Title: Proteome of postnatal day 21 CD-1 mouse pup liver, pooled across maternal PFAS exposures and diets (1 to 273 of 1912)

Pregnant CD-1 mice were fed standard chow or a 60% kcal high-fat diet. From the first day of gestation until weaning they were gavaged daily with vehicle, with 1 mg/kg of PFOA, PFOS or PFHxS, or with a mixture of all three. PFOA, PFOS and PFHxS are persistent perfluoroalkyl pollutants that cross the placenta, pass into milk and activate hepatic nuclear receptors such as PPARα. Livers of the offspring were taken at postnatal day 21, and all exposure and diet groups are combined here to describe the pup liver proteome as a whole.

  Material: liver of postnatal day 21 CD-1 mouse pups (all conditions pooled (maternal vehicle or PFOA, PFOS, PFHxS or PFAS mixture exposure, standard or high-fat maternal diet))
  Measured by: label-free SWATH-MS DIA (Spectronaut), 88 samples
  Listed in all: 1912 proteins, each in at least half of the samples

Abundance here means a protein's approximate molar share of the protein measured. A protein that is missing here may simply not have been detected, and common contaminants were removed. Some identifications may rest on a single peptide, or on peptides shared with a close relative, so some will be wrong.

1. Cps1 [Q8C196]	2.7%
2. Fabp1 [P12710]	2.1%
3. H4c1 [P62806]	1.7%
4. Bhmt2 [Q91WS4]	1.6%
5. Hba [P01942]	1.6%
6. Atp5f1a [Q03265]	1.5%
7. Ass1 [P16460]	1.5%
8. Alb [P07724]	1.3%
9. H2bc7/H2bc14/H2bc3/… [P10853]	1.3%
10. Hmgcs2 [P54869]	1.1%
11. Aldob [Q91Y97]	1.1%
12. Rgn [Q64374]	1.1%
13. Gsta3 [P30115]	1%
14. Prdx1 [P35700]	1%
15. Adh1 [P00329]	0.98%
16. Eef1a1 [P10126]	0.92%
17. Hbb-b1 [P02088]	0.92%
18. Akr1c6 [P70694]	0.88%
19. Bhmt [O35490]	0.87%
20. H3c1/H3c2 [P68433]	0.82%
21. Sod1 [P08228]	0.79%
22. H2ac4/H2ac6/H2ac7/… [C0HKE1]	0.78%
23. Ahcy [P50247]	0.75%
24. Glud1 [P26443]	0.68%
25. Acat1 [Q8QZT1]	0.62%
26. Atp5f1b [P56480]	0.6%
27. Fah [P35505]	0.58%
28. Otc [P11725]	0.57%
29. Ldha [P06151]	0.53%
30. Etfb [Q9DCW4]	0.52%
31. Cyb5a [P56395]	0.52%
32. Cat [P24270]	0.5%
33. Acaa2 [Q8BWT1]	0.5%
34. Mat1a [Q91X83]	0.47%
35. Acaa1b [Q8VCH0]	0.41%
36. Hspd1 [P63038]	0.4%
37. Hspa8 [P63017]	0.39%
38. Gapdh [P16858]	0.37%
39. Arg1 [Q61176]	0.37%
40. Sord [Q64442]	0.37%
41. Hbb-b2 [P02089]	0.36%
42. Ehhadh [Q9DBM2]	0.36%
43. Ca3 [P16015]	0.36%
44. Acat3 [Q80X81]	0.35%
45. Aldh2 [P47738]	0.35%
46. P4hb [P09103]	0.35%
47. Tst [P52196]	0.34%
48. Hsp90ab1 [P11499]	0.34%
49. Hbb-bs [A8DUK4]	0.34%
50. Uox [P25688]	0.33%
51. Ddt [O35215]	0.33%
52. Bdh1 [Q80XN0]	0.32%
53. Ppia [P17742]	0.32%
54. Inmt [P40936]	0.31%
55. Aldh4a1 [Q8CHT0]	0.3%
56. Hadha [Q8BMS1]	0.3%
57. Prdx6 [O08709]	0.29%
58. Mdh1 [P14152]	0.29%
59. Pc [Q05920]	0.29%
60. Hpd [P49429]	0.28%
61. Mtco2 [P00405]	0.28%
62. Aldh6a1 [Q9EQ20]	0.27%
63. Slc25a5 [P51881]	0.26%
64. Mdh2 [P08249]	0.26%
65. Gstm1 [P10649]	0.25%
66. Aldh1a1 [P24549]	0.25%
67. Decr1 [Q9CQ62]	0.24%
68. Selenbp1 [P17563]	0.24%
69. Calr [P14211]	0.24%
70. Gpd1 [P13707]	0.23%
71. Rida [P52760]	0.23%
72. Acadm [P45952]	0.23%
73. Krt8 [P11679]	0.23%
74. Eno1 [P17182]	0.22%
75. Grhpr [Q91Z53]	0.22%
76. Rdh7 [O88451]	0.22%
77. Got2 [P05202]	0.22%
78. Etfa [Q99LC5]	0.22%
79. Pcbd1 [P61458]	0.21%
80. Rdh16f1 [E9Q9P8]	0.2%
81. Actb [P60710]	0.2%
82. Aldh1l1 [Q8R0Y6]	0.2%
83. Acsl1 [P41216]	0.2%
84. Hspa5 [P20029]	0.19%
85. Rplp2 [P99027]	0.19%
86. Gpx1 [P11352]	0.19%
87. Urah [Q9CRB3]	0.19%
88. Scp2 [P32020]	0.19%
89. Tuba1b [P05213]	0.18%
90. Gm20425 [E9Q035]	0.18%
91. Hspe1 [Q64433]	0.18%
92. Hsp90b1 [P08113]	0.18%
93. Mtarc2 [Q922Q1]	0.18%
94. Acadl [P51174]	0.18%
95. Gm20441 [G3UYJ7]	0.18%
96. Hadhb [Q99JY0]	0.17%
97. Rpsa [P14206]	0.17%
98. Hnrnpa2b1 [O88569]	0.17%
99. Ptma [P26350]	0.17%
100. Phb1 [P67778]	0.16%
101. Rpl27a [P14115]	0.16%
102. Krt19 [P19001]	0.16%
103. Apoa1 [Q00623]	0.16%
104. Rpl35 [Q6ZWV7]	0.16%
105. Rpl7 [P14148]	0.16%
106. Pdia3 [P27773]	0.16%
107. Pygm [Q9WUB3]	0.16%
108. Fh [P97807]	0.16%
109. Rpl13 [P47963]	0.16%
110. Cyb5r3 [Q9DCN2]	0.16%
111. Fbp1 [Q9QXD6]	0.16%
112. Hspa9 [P38647]	0.16%
113. Gstz1 [Q9WVL0]	0.15%
114. Ppib [P24369]	0.15%
115. Krt18 [P05784]	0.15%
116. Naglu [O88325]	0.15%
117. Rps13 [P62301]	0.15%
118. Idh1 [O88844]	0.15%
119. Vim [P20152]	0.15%
120. Pgrmc1 [O55022]	0.15%
121. Eif4a1 [P60843]	0.15%
122. Ugt2b17 [P17717]	0.15%
123. Rps27a [P62983]	0.15%
124. Tubb4b [P68372]	0.15%
125. Aldh9a1 [Q9JLJ2]	0.14%
126. Hoga1 [Q9DCU9]	0.14%
127. Abhd14b [Q8VCR7]	0.14%
128. Acat2 [Q8CAY6]	0.14%
129. Serpina3k [P07759]	0.14%
130. Etfdh [Q921G7]	0.14%
131. Mgst1 [Q91VS7]	0.14%
132. Ywhab [Q9CQV8]	0.14%
133. Pon1 [P52430]	0.14%
134. Rps20 [P60867]	0.14%
135. Acadvl [P50544]	0.14%
136. Prdx5 [P99029]	0.14%
137. Hint1 [P70349]	0.13%
138. Hsd17b4 [P51660]	0.13%
139. H2ac21 [Q64522]	0.13%
140. Dlst [Q9D2G2]	0.13%
141. Rps16 [P14131]	0.13%
142. Dmgdh [Q9DBT9]	0.13%
143. Gpt [Q8QZR5]	0.13%
144. Dld [O08749]	0.13%
145. Rpl14 [Q9CR57]	0.13%
146. Hadh [Q61425]	0.13%
147. Cyp2c29 [Q64458]	0.13%
148. Rps7 [P62082]	0.13%
149. Aldh1b1 [Q9CZS1]	0.13%
150. Acsl5 [Q8JZR0]	0.13%
151. Cyp2e1 [Q05421]	0.12%
152. Uqcrc1 [Q9CZ13]	0.12%
153. Ces3a [Q63880]	0.12%
154. Tkt [P40142]	0.12%
155. Atp5mf [P56135]	0.12%
156. Rpl19 [P84099]	0.12%
157. Rack1 [P68040]	0.12%
158. Sod2 [P09671]	0.12%
159. Suclg2 [Q9Z2I8]	0.11%
160. Phb2 [O35129]	0.11%
161. Pgm1 [Q9D0F9]	0.11%
162. Cyp2c37 [P56654]	0.11%
163. Suclg1 [Q9WUM5]	0.11%
164. Adk [P55264]	0.11%
165. Rps6 [P62754]	0.11%
166. Ak2 [Q9WTP6]	0.11%
167. Cth [Q8VCN5]	0.11%
168. Rpl31 [P62900]	0.11%
169. Rpl8 [P62918]	0.11%
170. Adh5 [P28474]	0.11%
171. Gm20390 [E9PZF0]	0.11%
172. Apoe [P08226]	0.11%
173. Tufm [Q8BFR5]	0.11%
174. Slc25a13 [Q9QXX4]	0.11%
175. Rplp0 [P14869]	0.11%
176. Shmt2 [Q9CZN7]	0.11%
177. Tpm3 [P21107]	0.11%
178. Ces1b [D3Z5G7]	0.1%
179. Pecr [Q99MZ7]	0.1%
180. Sucla2 [Q9Z2I9]	0.1%
181. Uqcrb [Q9D855]	0.1%
182. Rps3 [P62908]	0.1%
183. Echs1 [Q8BH95]	0.1%
184. Got1 [P05201]	0.1%
185. Idh2 [P54071]	0.1%
186. Arf3/Arf1/Arf2 [P61205]	0.1%
187. H1-5 [P43276]	0.1%
188. Ttr [P07309]	0.1%
189. Acads [Q07417]	0.1%
190. Eef2 [P58252]	0.1%
191. Ivd [Q9JHI5]	0.1%
192. Cyp2d10 [P24456]	0.098%
193. Atp5pb [Q9CQQ7]	0.098%
194. H1-4 [P43274]	0.097%
195. Rps4x [P62702]	0.097%
196. Mif [P34884]	0.097%
197. Pygl [Q9ET01]	0.097%
198. Rps18 [P62270]	0.096%
199. Sult1a1 [P52840]	0.096%
200. Hsd17b10 [O08756]	0.096%
201. H1-3 [P43277]	0.094%
202. Rpl6 [P47911]	0.094%
203. Mttp [O08601]	0.094%
204. Suox [Q8R086]	0.093%
205. Rps25 [P62852]	0.093%
206. Atp5f1d [Q9D3D9]	0.093%
207. Pah [P16331]	0.093%
208. Txn [P10639]	0.092%
209. Ces1d [Q8VCT4]	0.092%
210. Ndufa4 [Q62425]	0.091%
211. Eif5a [P63242]	0.091%
212. Pdia5 [Q921X9]	0.09%
213. Calm1/Calm2/Calm3 [P0DP26]	0.09%
214. Haao [Q78JT3]	0.089%
215. Pklr [P53657]	0.088%
216. Hgd [O09173]	0.088%
217. Fmo5 [P97872]	0.088%
218. Asl [Q91YI0]	0.087%
219. Nnt [Q61941]	0.087%
220. Dbt [P53395]	0.086%
221. Agl [F8VPN4]	0.086%
222. Hagh [Q99KB8]	0.085%
223. Fabp5 [Q05816]	0.085%
224. Hbb-y [P02104]	0.085%
225. Rpl15 [Q9CZM2]	0.085%
226. Cox5b [P19536]	0.084%
227. Hao1 [Q9WU19]	0.084%
228. Aco1 [P28271]	0.083%
229. Tpi1 [P17751]	0.081%
230. Cbs [Q91WT9]	0.081%
231. Cox5a [P12787]	0.08%
232. Pgk1 [P09411]	0.08%
233. Dhrs4 [Q99LB2]	0.08%
234. Cfl1 [P18760]	0.079%
235. Rpl17 [Q9CPR4]	0.079%
236. Uqcrfs1 [Q9CR68]	0.079%
237. Acot1 [O55137]	0.079%
238. Rdx [P26043]	0.078%
239. Cyp4a10 [O88833]	0.078%
240. Rpl18 [P35980]	0.078%
241. Chdh [Q8BJ64]	0.078%
242. Rps3a [P97351]	0.078%
243. Reep6 [Q9JM62]	0.077%
244. Mmut [P16332]	0.077%
245. Snd1 [Q78PY7]	0.077%
246. Rps9 [Q6ZWN5]	0.076%
247. Rps14 [P62264]	0.076%
248. Rpl23a [P62751]	0.076%
249. Rps26 [P62855]	0.075%
250. Tuba4a [P68368]	0.074%
251. Por [P37040]	0.074%
252. Abcd3 [P55096]	0.074%
253. Cs [Q9CZU6]	0.074%
254. Mpst [Q99J99]	0.074%
255. Rpl13a [P19253]	0.074%
256. Atp5pd [Q9DCX2]	0.073%
257. Acox1 [Q9R0H0]	0.072%
258. Glul [P15105]	0.072%
259. Anxa6 [P14824]	0.071%
260. Cltc [Q68FD5]	0.071%
261. Cyp2c70 [Q91W64]	0.071%
262. Tmem205 [Q91XE8]	0.07%
263. Cbr1 [P48758]	0.07%
264. Akr1d1 [Q8VCX1]	0.07%
265. Eci1 [P42125]	0.07%
266. Pebp1 [P70296]	0.07%
267. Cyp3a11 [Q64459]	0.069%
268. Ephx1 [Q9D379]	0.069%
269. Pck1 [Q9Z2V4]	0.069%
270. Aifm1 [Q9Z0X1]	0.069%
271. Sar1b [Q9CQC9]	0.069%
272. Mthfd1 [Q922D8]	0.069%
273. Hmgcl [P38060]	0.069%

Urea cycle enzymes (carbamoyl-phosphate synthase 1, argininosuccinate synthase, ornithine transcarbamylase, arginase-1), liver fatty acid-binding protein and the methyl-group enzymes BHMT, BHMT2, AHCY and MAT1A rank near the top, as expected for hepatocytes. Hemoglobin chains come from blood retained in the tissue, and core histones are prominent because the whole tissue was lysed. Because exposed and unexposed livers are pooled, peroxisomal β-oxidation enzymes such as EHHADH and ACAA1B may rank higher than they would in unexposed pups.